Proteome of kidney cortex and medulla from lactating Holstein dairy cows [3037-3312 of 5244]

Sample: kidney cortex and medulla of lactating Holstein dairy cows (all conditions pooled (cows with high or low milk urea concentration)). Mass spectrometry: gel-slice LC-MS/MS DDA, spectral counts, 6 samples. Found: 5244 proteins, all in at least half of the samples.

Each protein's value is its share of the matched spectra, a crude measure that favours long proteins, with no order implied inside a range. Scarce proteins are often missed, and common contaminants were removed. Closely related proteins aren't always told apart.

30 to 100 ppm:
• A0A3Q1NIN1 (Retinol dehydrogenase 16-like)
• AASDHPPT (L-aminoadipate-semialdehyde dehydrogenase-phosphopantetheinyl transferase) [F1MS62]
• ABCB10 (ATP binding cassette subfamily B member 10) [A0AAA9SRL8]
• ABCF3 (ATP-binding cassette sub-family F member 3) [A4FUE2]
• ACSM2B (medium-chain acyl-CoA ligase) [A0AAA9T6J3]
• ACTL6A (Actin-like protein 6A) [A0AAA9S251]
• ACYP1 (Acylphosphatase-1) [P41500]
• AFDN (Afadin) [A0A3Q1M9W3]
• AFMID (Kynurenine formamidase) [E1BLL5]
• AIFM2 (Ferroptosis suppressor protein 1) [A5PJM4]
• AKT2 (non-specific serine/threonine protein kinase) [A0A3Q1MQ45]
• ALDH1A2 (Aldehyde dehydrogenase 1 family member A2) [G3X6U1]
• AMDHD1 (Probable imidazolonepropionase) [A5PJV3]
• AMY2A (Alpha-amylase) [Q3MHH8]
• AP1M2 (AP-1 complex subunit mu-2) [Q3SYW1]
• ARFGAP1 (ADP-ribosylation factor GTPase-activating protein 1) [F1MI54]
• ARHGAP27 (Rho GTPase-activating protein 27) [A0AAA9S879]
• ARMC1 (Armadillo repeat-containing protein 1) [Q3ZBE1]
• ATP11B (Phospholipid-transporting ATPase) [A0A3Q1LM90]
• ATP5IF1 (ATPase inhibitor, mitochondrial) [P01096]
• ATP5MJ (ATP synthase F(0) complex subunit j, mitochondrial) [P14790]
• ATP6V0A4 (V-type proton ATPase subunit a) [E1BGJ7]
• ATP6V1G3 (V-type proton ATPase subunit G) [E1BMV6]
• ATP7A (Copper-transporting ATPase 1) [A0A3Q1ML70]
• BAG2 (BAG family molecular chaperone regulator 2) [Q3ZBG5]
• BID (BH3-interacting domain death agonist) [F6QP63]
• BNIP1 (BCL2 interacting protein 1) [A0ABI0NZA1]
• BoLA-DQB (BoLa class II histocompatibility antigen, DQB*0101 beta chain) [Q9TVC8]
• BOLA-DRA (Major histocompatibility complex, class II, DR alpha) [F6QPB9]
• BZW2 (eIF5-mimic protein 1) [A0AAA9RSW0]
• C13H20ORF7 (Arginine-hydroxylase NDUFAF5, mitochondrial) [Q0IIB7]
• C2H2orf33 (Mitochondrial fission factor) [A5PK60]
• C3H1orf50 (Chromosome 3 C1orf50 homolog) [F1MZT6]
• C8B (Complement component C8 beta chain) [F1N102]
• CAND2 (Cullin associated and neddylation dissociated 2 (putative)) [E1BNE2]
• CC2D1A (Coiled-coil and C2 domain-containing protein 1A) [A0AAA9S628]
• CCDC124 (Coiled-coil domain-containing protein 124) [Q2TBV6]
• CCDC186 (Coiled-coil domain containing 186) [F1MFA7]
• CD58 (CD58 molecule) [A0AAA9S547]
• CHMP1B (Charged multivesicular body protein 1b) [Q5E994]
• CHMP3 (Charged multivesicular body protein 3) [Q58CS7]
• CHMP4B (CHMP4B protein) [Q08E32]
• CHTOP (Chromatin target of PRMT1 protein) [Q3SYW9]
• CIRBP (Cold-inducible RNA-binding protein) [A0AAA9RVN6]
• CLASP2 (CLIP-associating protein 1) [A0AAA9SFG5]
• CLDN4 (Claudin-4) [Q6BBL6]
• CLRN3 (CLRN3 protein) [A6H7D9]
• CNOT7 (CCR4-NOT transcription complex subunit 7) [Q3ZC01]
• CNOT9 (CCR4-NOT transcription complex subunit 9) [A7MB47]
• COPZ2 (Coatomer subunit zeta) [A0AAA9TP39]
• COQ7 (NADPH-dependent 3-demethoxyubiquinone 3-hydroxylase, mitochondrial) [Q2TBW2]
• COX7C (Cytochrome c oxidase subunit 7C, mitochondrial) [P00430]
• CSNK2A2 (Casein kinase II subunit alpha') [P20427]
• CST6 (Cystatin E/M) [Q5DPW9]
• CUL7 (Cullin 7) [E1BK00]
• CYRIA (CYFIP-related Rac1 interactor A) [Q17QT7]
• DCAKD (Dephospho-CoA kinase domain-containing protein) [Q3ZBS0]
• DCTN4 (Dynactin subunit 4) [E1BBI8]
• DCTPP1 (dCTP pyrophosphatase 1) [Q32KY6]
• DDX23 (Probable ATP-dependent RNA helicase DDX23) [F6R6W2]
• DENND4C (DENN domain containing 4C) [F1N032]
• DENR (Density-regulated protein) [Q2HJ47]
• DHX36 (ATP-dependent DNA/RNA helicase DHX36) [Q05B79]
• DIAPH2 (Protein diaphanous homolog 2) [A0A3Q1MNK0]
• DIP2B (Disco interacting B) [F1MLE1]
• DNAJC10 (DnaJ homolog subfamily C member 10) [F1N151]
• DPP9 (dipeptidyl-peptidase IV) [A0AAA9TPR5]
• DTD1 (D-aminoacyl-tRNA deacylase 1) [Q2T9V8]
• EDF1 (Endothelial differentiation-related factor 1) [Q3T0V7]
• EFNB1 (Ephrin-B1) [A0A3Q1MMC0]
• EIF2AK2 (Interferon-induced, double-stranded RNA-activated protein kinase) [F6Q5B6]
• EMC10 (ER membrane protein complex subunit 10) [A1A4M2]
• EMC8 (ER membrane protein complex subunit 8) [Q32KL5]
• ENOPH1 (Enolase-phosphatase E1) [Q0VD27]
• ENTPD8 (Ectonucleoside triphosphate diphosphohydrolase 8) [A0JND9]
• ERGIC3 (Endoplasmic reticulum-Golgi intermediate compartment protein 3) [Q5EAE0]
• ERLEC1 (Endoplasmic reticulum lectin) [A0AAA9SSZ3]
• EWSR1 (RNA-binding protein EWS) [A0A3S5ZPJ4]
• FADD (FAS-associated death domain protein) [Q645M6]
• FAM210B (Chromosome 20 open reading frame 108 ortholog) [A1A4K7]
• FBLIM1 (Filamin-binding LIM protein 1) [Q1JQB5]
• FCSK (L-fucose kinase) [A6QP44]
• FGD4 (FYVE, RhoGEF and PH domain containing 4) [A0A3Q1LSC0]
• FHIT (Bis(5'-adenosyl)-triphosphatase) [Q1KZG4]
• FHL1 (Four and a half LIM domains 1) [A0A3Q1LZP8]
• FKBP11 (Peptidyl-prolyl cis-trans isomerase FKBP11) [Q2YDL5]
• FMO5 (Flavin-containing monooxygenase 5) [A6QLN7]
• FNTB (Protein farnesyltransferase subunit beta) [P49355]
• GADD45GIP1 (Large ribosomal subunit protein mL64) [A1A4P4]
• GCC2 (GRIP and coiled-coil domain containing 2) [E1BB16]
• GHDC (GH3 domain containing) [F1MRP0]
• GIGYF2 (GRB10 interacting GYF protein 2) [A0AAA9SKH3]
• GIT1 (GIT ArfGAP 1) [A0A3Q1M7Q3]
• GIT2 (GIT ArfGAP 2) [E1BI41]
• GJB1 (Gap junction beta-1 protein) [O18968]
• GNAO1 (Guanine nucleotide-binding protein G(o) subunit alpha) [P08239]
• GOPC (Golgi-associated PDZ and coiled-coil motif-containing protein) [A0AAA9SHT3]
• GOSR1 (Golgi SNAP receptor complex member 1) [Q2TBU3]
• GUCY1B1 (Guanylate cyclase soluble subunit beta-1) [P16068]
• HBS1L (HBS1-like protein) [Q2KHZ2]
• HCCS (Holocytochrome c-type synthase) [A5PJG7]
• HDAC1 (Histone deacetylase 1) [Q32PJ8]
• HECTD3 (E3 ubiquitin-protein ligase HECTD3) [A5PJZ4]
• HNRNPA0 (Heterogeneous nuclear ribonucleoprotein A0) [F6RSR1]
• HSDL1 (Inactive hydroxysteroid dehydrogenase-like protein 1) [A5PJF6]
• HSPB6 (Heat shock protein beta-6) [Q148F8]
• HTATSF1 (17S U2 SnRNP complex component HTATSF1) [A0A3Q1ML81]
• IGF2BP2 (Insulin-like growth factor 2 mRNA-binding protein 2) [A0AAA9TRI5]
• ILKAP (Integrin-linked kinase-associated serine/threonine phosphatase 2C) [Q0IIF0]
• INPP5B (Type II inositol 1,4,5-trisphosphate 5-phosphatase) [A0A3Q1LUU0]
• IPO11 (Importin-11) [E1BEW3]
• IRGQ (Immunity related GTPase Q) [A0A3Q1MAH9]
• ISCA1 (Iron-sulfur cluster assembly 1 homolog, mitochondrial) [Q3SZG8]
• KHDRBS1 (KH domain-containing, RNA-binding, signal transduction-associated protein 1) [Q29RQ2]
• KIRREL1 (Kin of IRRE-like protein 1) [A0AAA9SHE6]
• KLK1 (tissue kallikrein) [Q6H320]
• KPNA3 (Importin subunit alpha) [A0A3Q1NKI3]
• LAMTOR2 (Ragulator complex protein LAMTOR2) [Q3T132]
• LARP7 (La-related protein 7) [A0A3Q1LP50]
• LBR (Delta(14)-sterol reductase LBR) [A0AAA9TNW6]
• LCMT1 (Leucine carboxyl methyltransferase 1) [Q3T0H0]
• LIAS (Lipoyl synthase, mitochondrial) [Q5BIP7]
• LMAN2L (VIP36-like protein) [Q2HJD1]
• LMNB2 (Lamin-B2) [F1MJI7]
• LOC100299281 (Enoyl reductase (ER) domain-containing protein) [A0A452DKP2]
• LOC132342121 (Intercellular adhesion molecule N-terminal domain-containing protein) [A0A3Q1LWY8]
• LOC132344461 (Acetylserotonin O-methyltransferase like) [A0ABI0NWZ4]
• LOC507615 (Phylloquinone omega-hydroxylase CYP4F2-like) [A0AAA9S7M4]
• LOC515578 (Uncharacterized protein) [G3N069]
• LRATD2 (LRAT domain containing 2) [F6R1D7]
• LRRFIP1 (LRR binding FLII interacting protein 1) [A0A3Q1MHP5]
• LSM6 (U6 snRNA-associated Sm-like protein LSm6) [Q148G9]
• LTF (Lactotransferrin) [P24627]
• MAVS (Mitochondrial antiviral-signaling protein) [A0A3Q1MIH6]
• MCUR1 (Mitochondrial calcium uniporter regulator 1) [A0AAA9SFZ7]
• MEAK7 (MTOR associated protein, eak-7 homolog) [F1MTK2]
• MIEN1 (Migration and invasion enhancer 1) [Q148C8]
• MOCS3 (Adenylyltransferase and sulfurtransferase MOCS3) [A1A4L8]
• MRPL10 (Large ribosomal subunit protein uL10m) [Q3MHY7]
• MRPL18 (Large ribosomal subunit protein uL18m) [Q3ZBR7]
• MRPL49 (Large ribosomal subunit protein mL49) [Q5EA71]
• MRPL50 (Large ribosomal subunit protein mL50) [Q2KI49]
• MRPL53 (Large ribosomal subunit protein mL53) [Q2HJF1]
• MRPS10 (Small ribosomal subunit protein uS10m) [P82670]
• MRPS14 (Small ribosomal subunit protein uS14m) [Q6B860]
• MRPS25 (Small ribosomal subunit protein mS25) [P82669]
• MRPS6 (Small ribosomal subunit protein bS6m) [P82931]
• MTSS1 (MTSS I-BAR domain containing 1) [A0A3Q1LLN6]
• MTX3 (Metaxin) [A0AAA9RVH2]
• NARS2 (Asparaginyl-tRNA synthetase) [A5PJC3]
• NDUFAF2 (NADH dehydrogenase [ubiquinone] 1 alpha subcomplex assembly factor 2) [Q32P65]
• NFKB2 (Nuclear factor NF-kappa-B p100 subunit) [A0AAA9T421]
• NHLRC3 (NHL repeat-containing protein 3) [A0A3Q1LRT0]
• NME6 (Nucleoside diphosphate kinase) [A0AAA9TUI5]
• NPC1 (NPC intracellular cholesterol transporter 1) [A0A3Q1NDF8]
• NUBPL (NUBP iron-sulfur cluster assembly factor, mitochondrial) [E1BE32]
• NUP43 (Nucleoporin 43) [A0AAA9S719]
• NUP88 (Nucleoporin 88) [F6R672]
• NXN (Nucleoredoxin) [A6QLU8]
• OSBPL2 (Oxysterol-binding protein) [E1BL67]
• OXNAD1 (Oxidoreductase NAD-binding domain-containing protein 1) [Q58DM7]
• P3H1 (procollagen-proline 3-dioxygenase) [A4FUY3]
• PAOX (Peroxisomal N(1)-acetyl-spermine/spermidine oxidase) [Q865R1]
• PARP4 (Poly [ADP-ribose] polymerase) [A0AAA9SNH8]
• PDCL3 (Phosducin-like protein 3) [Q0VCW8]
• PDZD11 (PDZ domain-containing protein 11) [Q32LE7]
• PIGS (GPI-anchor transamidase component PIGS) [Q3SZL5]
• PIK3CB (Phosphatidylinositol 4,5-bisphosphate 3-kinase catalytic subunit beta isoform) [F1MYM3]
• PIR (Pirin) [A6QQH1]
• PLCG1 (1-phosphatidylinositol 4,5-bisphosphate phosphodiesterase gamma-1) [P08487]
• PLEKHG3 (Pleckstrin homology and RhoGEF domain containing G3) [A0A3Q1LML1]
• PLXNA1 (Plexin-A1) [E1BFR4]
• PMVK (Phosphomevalonate kinase) [Q2KIU2]
• POFUT1 (GDP-fucose protein O-fucosyltransferase 1) [A0A3Q1MQ73]
• PON1 (Paraoxonase) [A9UIB1]
• PPIE (Peptidyl-prolyl cis-trans isomerase E) [A4FV72]
• PPM1K (Protein phosphatase Mn(2+)-dependent 1K) [Q2PC20]
• PPP1CB (Serine/threonine-protein phosphatase PP1-beta catalytic subunit) [Q3SWW9]
• PPP1R12A (Protein phosphatase 1 regulatory subunit) [A0A3Q1MLL6]
• PPP3R1 (Calcineurin subunit B type 1) [P63099]
• PRPF6 (Pre-mRNA-processing factor 6) [Q2KJJ0]
• PRUNE1 (Exopolyphosphatase PRUNE1) [Q5E9Y6]
• PSME4 (Proteasome activator complex subunit 4) [F1MKX4]
• PSMG2 (Proteasome assembly chaperone 2) [Q2NL24]
• PTP4A2 (PTP4A2 protein) [A6QL75]
• PTPN1 (Tyrosine-protein phosphatase non-receptor type) [A0AAA9TFV5]
• PTPRA (protein-tyrosine-phosphatase) [E1BPA0]
• PTPRG (Receptor-type tyrosine-protein phosphatase gamma) [G3MXS7]
• PTRHD1 (Putative peptidyl-tRNA hydrolase PTRHD1) [Q3SZ85]
• PURB (Purine rich element binding protein B) [A0A3Q1MCZ1]
• RAB3IL1 (Guanine nucleotide exchange factor for Rab-3A) [Q2KJ58]
• RABEP1 (Rab GTPase-binding effector protein 1) [F1MQH8]
• RABL6 (Rab-like protein 6) [Q08DA0]
• RALBP1 (RalA-binding protein 1) [F1MPV3]
• RAP1GAP (RAP1 GTPase activating protein) [A0A3Q1MTG9]
• RASA2 (Ras GTPase-activating protein 2) [F1N795]
• REXO2 (Oligoribonuclease, mitochondrial) [A2VE52]
• RMC1 (Regulator of MON1-CCZ1) [E1BHW7]
• RMND1 (Required for meiotic nuclear division 1 homolog) [F1MS81]
• RNF181 (E3 ubiquitin-protein ligase RNF181) [Q3T0W3]
• RPE (Ribulose-phosphate 3-epimerase) [A0AAA9RRX3]
• RUFY2 (RUN and FYVE domain containing 2) [A0ABI0NMX8]
• S100A10 (Protein S100-A10) [P60902]
• SBF2 (SET binding factor 2) [A0A3Q1ML04]
• SCRIB (Protein scribble homolog) [A0A3Q1LUY1]
• SCYL1 (N-terminal kinase-like protein) [A6QLH6]
• SELENOF (Selenoprotein F) [A8YXY3]
• SELENOT (Thioredoxin reductase-like selenoprotein T) [A6QP01]
• SELENOW (Selenoprotein W) [A0AAA9SQR2]
• SLC22A4 (Solute carrier family 22 member 4) [E1BEU0]
• SLC25A34 (Solute carrier family 25 member 34) [Q3SZK0]
• SLC25A35 (Solute carrier family 25 member 35) [Q58DS3]
• SLC25A40 (Mitochondrial glutathione transporter SLC25A40) [Q0VCH6]
• SLC29A1 (Solute carrier family 29 member 1) [F6PZI3]
• SLC4A1 (Anion exchange protein) [Q9XSW5]
• SLC6A6 (Sodium- and chloride-dependent taurine transporter) [Q9MZ34]
• SLIRP (SRA stem-loop-interacting RNA-binding protein, mitochondrial) [Q32P59]
• SLMAP (Sarcolemmal membrane-associated protein) [E1BMC6]
• SMIM20 (Small integral membrane protein 20) [F1MDB2]
• SMIM24 (Small integral membrane protein 24) [E1BI71]
• SMPDL3A (Cyclic GMP-AMP phosphodiesterase SMPDL3A) [Q3ZC91]
• SNAP29 (Synaptosomal-associated protein 29) [Q0II86]
• SNRPB2 (U1 small nuclear ribonucleoprotein A) [G5E5Y0]
• SNU13 (NHP2-like protein 1) [Q3B8S0]
• SPCS1 (Signal peptidase complex subunit 1) [Q3T134]
• SRP14 (Signal recognition particle 14 kDa protein) [A6QQL9]
• SRP19 (Signal recognition particle 19 kDa protein) [Q3ZBG7]
• STAP2 (Signal transducing adaptor family member 2) [A0A3Q1M2I8]
• STAT2 (Signal transducer and activator of transcription) [E1B8Z4]
• SYNJ1 (Synaptojanin-1) [O18964]
• TCAF1 (TRPM8 channel-associated factor 1) [A5PJN5]
• TCAF2 (TRPM8 channel-associated factor 2) [A6QLU7]
• TEK (Angiopoietin-1 receptor) [Q06807]
• TGOLN2 (TGOLN2 protein) [A6QQ20]
• THG1L (Probable tRNA(His) guanylyltransferase) [Q05B50]
• THUMPD1 (THUMP domain-containing protein 1) [Q24K03]
• TIMM10 (Mitochondrial import inner membrane translocase subunit Tim10) [Q2NKR1]
• TIMM23 (Mitochondrial import inner membrane translocase subunit Tim23) [A4IFL0]
• TIMM9 (Mitochondrial import inner membrane translocase subunit Tim9) [Q2KIV2]
• TMEM135 (Transmembrane protein 135) [Q3ZBE6]
• TMEM14C (Transmembrane protein 14C) [Q3ZCI1]
• TMEM160 (Transmembrane protein 160) [Q24JY6]
• TMX3 (Protein disulfide-isomerase TMX3) [A0AAF6DLF6]
• TP53I3 (Tumor protein p53 inducible protein 3) [Q0VC75]
• TPK1 (Thiamine pyrophosphokinase 1) [Q5E9T4]
• TPRG1L (Tumor protein p63-regulated gene 1-like protein) [Q32LJ4]
• TRABD (TraB domain-containing protein) [Q58DF3]
• TRADD (Tumor necrosis factor receptor type 1-associated DEATH domain protein) [Q2KI74]
• TRAPPC10 (Trafficking protein particle complex subunit 10) [E1BL02]
• TRIM3 (Tripartite motif-containing protein 3) [A0AAF6DM91]
• TRIOBP (TRIO and F-actin binding protein) [F6RV75]
• TRIP11 (Thyroid hormone receptor interactor 11) [A0A3Q1MQ84]
• TRMT112 (Multifunctional methyltransferase subunit TRM112-like protein) [Q2KIA2]
• TSC1 (TSC complex subunit 1) [A0AAA9SWW0]
• TSC2 (Tuberin) [A0A3Q1MMP5]
• TSTD1 (Thiosulfate sulfurtransferase like domain containing 1) [F1MW03]
• TTC7B (Tetratricopeptide repeat protein 7B) [G3N047]
• TXNDC9 (Thioredoxin domain-containing protein 9) [O18883]
• U2AF1 (Splicing factor U2AF 35 kDa subunit) [A1A4K8]
• UBA3 (NEDD8-activating enzyme E1 catalytic subunit) [A0A3Q1M200]
• UBA7 (Ubiquitin like modifier activating enzyme 7) [F6Q4D3]
• UBE2O ((E3-independent) E2 ubiquitin-conjugating enzyme) [F1N3I3]
• UBLCP1 (Ubiquitin-like domain-containing CTD phosphatase 1) [Q2KJD7]
• UCK1 (Uridine-cytidine kinase 1) [Q0P5A4]
• UQCC2 (Ubiquinol-cytochrome c reductase complex assembly factor 2) [Q3SZ13]
• VARS2 (Valine--tRNA ligase, mitochondrial) [F1N6L1]
• VPS37B (VPS37B subunit of ESCRT-I) [A0A3Q1NLW9]
• VTI1B (Vesicle transport through interaction with t-SNAREs homolog 1B) [Q2KIU0]
• WARS2 (Tryptophan--tRNA ligase, mitochondrial) [Q3T099]
• WDR11 (WD repeat-containing protein 11) [A0AAA9TZ92]
• WDR13 (WD repeat-containing protein 13) [Q08D81]
• WDR48 (WD repeat-containing protein 48) [Q32PG3]
• WDR77 (Methylosome protein WDR77) [Q5E9I7]
• WNK1 (non-specific serine/threonine protein kinase) [E1BN63]
• YIF1A (Protein YIF1A) [Q3T196]
• ZNF259 (Zinc finger protein ZPR1) [Q2TBX0]